Hypoxia versus normoxia in human SW1222 colorectal cancer cells at pH 7.4 (1 to 322 of 644)

SW1222 human colorectal cancer cells were grown under hypoxia or normal oxygen, with the medium held at pH 7.4 in both cases. Low oxygen prevents the hydroxylation and degradation of HIF-1α. The stabilised HIF-1α then drives genes for glycolysis, lactate export, pH regulation and angiogenesis.

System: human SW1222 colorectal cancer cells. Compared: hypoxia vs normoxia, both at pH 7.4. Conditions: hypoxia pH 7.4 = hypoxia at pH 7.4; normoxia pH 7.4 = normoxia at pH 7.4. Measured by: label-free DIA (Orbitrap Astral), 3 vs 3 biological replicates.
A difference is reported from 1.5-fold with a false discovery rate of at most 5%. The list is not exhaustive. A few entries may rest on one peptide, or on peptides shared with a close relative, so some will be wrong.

Of 8760 proteins tested, 385 were higher and 259 lower in “hypoxia pH 7.4” than in “normoxia pH 7.4”.

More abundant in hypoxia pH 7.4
Symbol,Accession,Fold change
CA9,Q16790,27×
SLC16A3,O15427,22×
NDRG1,Q92597,13×
CA2,P00918,12×
DDIT4,Q9NX09,11×
CKB,P12277,10×
PLOD2,O00469,9×
PDK1,Q15118,6.3×
NEDD8,Q15843,5.8×
PFKFB4,Q16877,5.5×
HIF1A,Q16665,5.5×
AK4,P27144,5.2×
ENO2,P09104,4.9×
CRABP2,P29373,4.8×
URM1,Q9BTM9,4.5×
GPRC5A,Q8NFJ5,4.5×
HSD11B2,P80365,4.4×
P4HA1,P13674,4.1×
P4HA2,O15460,4.1×
GBE1,Q04446,4×
CMTM4,Q8IZR5,4×
TSPAN8,P19075,3.9×
MT-CYB,P00156,3.9×
KDM5B,Q9UGL1,3.9×
MUC1,P15941,3.9×
GPA33,Q99795,3.7×
ZNF446,Q9NWS9,3.6×
MOB3A,Q96BX8,3.6×
SLC30A5,Q8TAD4,3.6×
TUBB2B,Q9BVA1,3.5×
CALB1,P05937,3.5×
KDM5C,P41229,3.4×
CDK19,Q9BWU1,3.4×
CAPS,Q13938,3.4×
CD9,P21926,3.4×
WDR54,Q9H977,3.4×
GCNT3,O95395,3.4×
ITGA5,P08648,3.3×
C1RL,Q9NZP8,3.3×
UGT1A10,Q9HAW8,3.3×
KDM4B,O94953,3.3×
MSMO1,Q15800,3.3×
HLA-B,P01889,3.2×
TMBIM6,P55061,3.2×
HMGCS2,P54868,3.2×
KDM3A,Q9Y4C1,3.1×
COL17A1,Q9UMD9,3.1×
NFYB,P25208,3.1×
TMEM45B,Q96B21,3×
NDUFAB1,O14561,3×
CALB2,P22676,3×
GSN,P06396,3×
SORL1,Q92673,3×
FUT3,P21217,3×
VLDLR,P98155,3×
S100A13,Q99584,2.9×
HID1,Q8IV36,2.9×
S100A4,P26447,2.9×
RNASE1,P07998,2.8×
MB,P02144,2.8×
AHNAK2,Q8IVF2,2.8×
ATPAF2,Q8N5M1,2.8×
ST3GAL4,Q11206,2.8×
CYP4F3,Q08477,2.8×
NARF,Q9UHQ1,2.8×
CYBA,P13498,2.8×
STYK1,Q6J9G0,2.8×
COL2A1,P02458,2.8×
FABP1,P07148,2.8×
ANKZF1,Q9H8Y5,2.7×
CYP2S1,Q96SQ9,2.7×
SLC2A1,P11166,2.7×
QSOX1,O00391,2.7×
RNF170,Q96K19,2.7×
CD109,Q6YHK3,2.7×
PIGU,Q9H490,2.6×
MIEN1,Q9BRT3,2.6×
MT-ND4,P03905,2.6×
ERH,P84090,2.6×
SLC35A1,P78382,2.6×
PGM1,P36871,2.6×
MT-ND1,P03886,2.6×
DHRS2,Q13268,2.6×
PIK3AP1,Q6ZUJ8,2.6×
FXYD3,Q14802,2.6×
KRCC1,Q9NPI7,2.6×
ISG20,Q96AZ6,2.6×
TNS1,Q9HBL0,2.6×
CAMK1D,Q8IU85,2.6×
LDHA,P00338,2.6×
CAT,P04040,2.6×
DNAJC5,Q9H3Z4,2.5×
MBOAT2,Q6ZWT7,2.5×
LGALS1,P09382,2.5×
HACD2,Q6Y1H2,2.5×
LMAN2L,Q9H0V9,2.5×
PLIN2,Q99541,2.5×
NFIL3,Q16649,2.5×
SEC11A,P67812,2.5×
STC2,O76061,2.5×
NDUFA8,P51970,2.5×
C3,P01024,2.4×
LRP1,Q07954,2.4×
MPI,P34949,2.4×
HMGN2,P05204,2.4×
CLDN3,O15551,2.4×
KDM4C,Q9H3R0,2.4×
PCK1,P35558,2.4×
IREB2,P48200,2.4×
TLE6,Q9H808,2.4×
TMEM35B,Q8NCS4,2.4×
RPS27L,Q71UM5,2.4×
PLA2G4B,P0C869,2.4×
CLRN3,Q8NCR9,2.4×
ITGB6,P18564,2.3×
DUSP9,Q99956,2.3×
SLC33A1,O00400,2.3×
PRODH,O43272,2.3×
P2RX4,Q99571,2.3×
COL6A3,P12111,2.3×
JMJD8,Q96S16,2.3×
PROS1,P07225,2.3×
SEMA4B,Q9NPR2,2.3×
AGPAT3,Q9NRZ7,2.3×
VNN1,O95497,2.3×
PRUNE2,Q8WUY3,2.3×
RAB29,O14966,2.3×
EIF4A2,Q14240,2.3×
ARG2,P78540,2.3×
PROM2,Q8N271,2.3×
ZNF654,Q8IZM8,2.3×
TSTD2,Q5T7W7,2.3×
TMEM94,Q12767,2.3×
ATL1,Q8WXF7,2.3×
CTSS,P25774,2.3×
CORO2A,Q92828,2.3×
DLX5,P56178,2.2×
ZDHHC6,Q9H6R6,2.2×
IL1RN,P18510,2.2×
EGLN1,Q9GZT9,2.2×
BPNT2,Q9NX62,2.2×
KDM4A,O75164,2.2×
HK2,P52789,2.2×
SCD,O00767,2.2×
HGSNAT,Q68CP4,2.2×
DPP4,P27487,2.2×
UBE2E3,Q969T4,2.1×

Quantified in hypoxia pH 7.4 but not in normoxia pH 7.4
Symbol,Accession,Replicates detected
SLC2A3,P11169,3/3
PTP4A3,O75365,3/3
BHLHE40,O14503,3/3
ZNF613,Q6PF04,3/3
ANGPTL4,Q9BY76,3/3
SLC6A8,P48029,3/3
KIT,P10721,3/3
SPIN4,Q56A73,3/3
PPP1R3G,B7ZBB8,3/3
CLUAP1,Q96AJ1,3/3
ZNF841,Q6ZN19,3/3
TCAF2,A6NFQ2,3/3
APOD,P05090,3/3
FADS3,Q9Y5Q0,3/3
PEDS1,A5PLL7,3/3
CLIC3,O95833,3/3
ELOVL6,Q9H5J4,3/3
TGFA,P01135,3/3
TMEM38A,Q9H6F2,3/3
S100A2,P29034,3/3
CD82,P27701,3/3
EFNA1,P20827,3/3
SH2B2,O14492,3/3
REN,P00797,3/3
UPK2,O00526,3/3
MXI1,P50539,3/3
UNC13D,Q70J99,3/3
DPYS,Q14117,3/3

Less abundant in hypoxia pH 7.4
Gene,Accession,Fold change
H2BC12L,P57053,4.9×
FOXC1,Q12948,4.4×
GAL,P22466,4.4×
ARHGEF35,A5YM69,4.1×
MT1A,P04731,4×
ZNRD2,O60232,3.9×
AMD1,P17707,3.8×
RCAN1,P53805,3.6×
AEN,Q8WTP8,3.5×
MVB12A,Q96EY5,3.5×
ZNF296,Q8WUU4,3.4×
FHDC1,Q9C0D6,3.3×
CCL26,Q9Y258,3×
MCRIP2,Q9BUT9,3×
MRPL14,Q6P1L8,2.9×
CCND3,P30281,2.8×
CDCA7,Q9BWT1,2.8×
TSSC4,Q9Y5U2,2.8×
UBE2A,P49459,2.8×
BIRC5,O15392,2.8×
DMBT1,Q9UGM3,2.7×
HMGCR,P04035,2.6×
MIIP,Q5JXC2,2.6×
CABLES1,Q8TDN4,2.6×
LTV1,Q96GA3,2.6×
UBE2B,P63146,2.6×
ZNF580,Q9UK33,2.6×
LARP4,Q71RC2,2.6×
PRKAR1B,P31321,2.5×
ZNF124,Q15973,2.5×
XPR1,Q9UBH6,2.5×
ST6GAL1,P15907,2.5×
NUFIP1,Q9UHK0,2.5×
TESC,Q96BS2,2.5×
SLC4A8,Q2Y0W8,2.5×
CWC25,Q9NXE8,2.5×
PCLAF,Q15004,2.5×
SDE2,Q6IQ49,2.5×
ZNF771,Q7L3S4,2.5×
CLSPN,Q9HAW4,2.5×
MRPL51,Q4U2R6,2.4×
ZC3H3,Q8IXZ2,2.4×
MRM2,Q9UI43,2.4×
LGR5,O75473,2.4×
METAP1D,Q6UB28,2.4×
TIMM17A,Q99595,2.4×
RPS17,P08708,2.4×
DDX28,Q9NUL7,2.4×
TTC9C,Q8N5M4,2.3×
ZNF576,Q9H609,2.3×
POLE3,Q9NRF9,2.3×
PTRH1,Q86Y79,2.3×
TNFRSF1B,P20333,2.3×
GFER,P55789,2.3×
TEDC2,Q7L2K0,2.3×
PPDPF,Q9H3Y8,2.3×
SNRPA,P09012,2.3×
SUV39H1,O43463,2.3×
PPARGC1B,Q86YN6,2.3×
UCK2,Q9BZX2,2.2×
SMTN,P53814,2.2×
DSTN,P60981,2.2×
ERAL1,O75616,2.2×
PPIF,P30405,2.2×
EXO1,Q9UQ84,2.2×
PELI1,Q96FA3,2.2×
SENP6,Q9GZR1,2.2×
SQSTM1,Q13501,2.2×
POLR1H,Q9P1U0,2.2×
CDC25B,P30305,2.2×
GTF3A,Q92664,2.2×
HOXC11,O43248,2.2×
AEBP2,Q6ZN18,2.2×
ZNF706,Q9Y5V0,2.2×
BAHD1,Q8TBE0,2.2×
SIVA1,O15304,2.2×
MTMR4,Q9NYA4,2.2×
CASKIN2,Q8WXE0,2.1×
RPL26,P61254,2.1×
HABP4,Q5JVS0,2.1×
TP53BP2,Q13625,2.1×
ACD,Q96AP0,2.1×
TAF9B,Q9HBM6,2.1×
SKI,P12755,2.1×
ATG3,Q9NT62,2.1×
OTUD5,Q96G74,2.1×
ZNF277,Q9NRM2,2.1×
PTPRO,Q16827,2.1×
NSA2,O95478,2.1×
SOAT1,P35610,2.1×
HOMER2,Q9NSB8,2.1×
SH3RF3,Q8TEJ3,2.1×
C9orf78,Q9NZ63,2.1×
AUNIP,Q9H7T9,2.1×
DACH1,Q9UI36,2.1×
UBAC1,Q9BSL1,2.1×
TRUB2,O95900,2×
RNASEH1,O60930,2×
NCOA4,Q13772,2×
RPP25L,Q8N5L8,2×
NKD1,Q969G9,2×
SGSH,P51688,2×
POM121C,A8CG34,2×
KIAA0586,Q9BVV6,2×
NAGPA,Q9UK23,2×
GADD45GIP1,Q8TAE8,2×
ID3,Q02535,2×
TUBD1,Q9UJT1,2×
RPUSD4,Q96CM3,2×
CENPQ,Q7L2Z9,2×
ACBD6,Q9BR61,2×
METAP2,P50579,2×
DNAJC15,Q9Y5T4,2×
NOSIP,Q9Y314,2×
EEF1D,P29692,2×
C11orf98,E9PRG8,1.9×
MTRFR,Q9H3J6,1.9×
THAP4,Q8WY91,1.9×
SLC4A2,P04920,1.9×
GATA6,Q92908,1.9×
SCNM1,Q9BWG6,1.9×
RPL21,P46778,1.9×
RAD51AP1,Q96B01,1.9×
DNLZ,Q5SXM8,1.9×
SPATA2,Q9UM82,1.9×
GYG1,P46976,1.9×
CD320,Q9NPF0,1.9×
CLNS1A,P54105,1.9×
CDK2AP1,O14519,1.9×
CSDE1,O75534,1.9×
CHURC1,Q8WUH1,1.9×
DOHH,Q9BU89,1.9×
GCLM,P48507,1.9×
ASCL2,Q99929,1.9×
CHAF1A,Q13111,1.9×
BUD23,O43709,1.9×
LIN54,Q6MZP7,1.9×
CDC20,Q12834,1.9×
CCSER2,Q9H7U1,1.9×
CCDC97,Q96F63,1.9×
NPM3,O75607,1.9×
RBIS,Q8N0T1,1.9×
WDR73,Q6P4I2,1.9×
CFL2,Q9Y281,1.9×
JPH1,Q9HDC5,1.9×
SLC7A6,Q92536,1.9×
GPATCH4,Q5T3I0,1.9×

The increases are dominated by textbook HIF targets. These include carbonic anhydrase 9, the lactate exporter MCT4 (SLC16A3), NDRG1, DDIT4, PDK1, PFKFB4, AK4, the collagen-modifying enzymes P4HA1, P4HA2 and PLOD2, and, detected only under hypoxia, GLUT3 (SLC2A3), BHLHE40 and ANGPTL4. HIF-1α itself is higher as well. Several proliferation-linked proteins such as survivin (BIRC5), cyclin D3 and CHK1 are lower.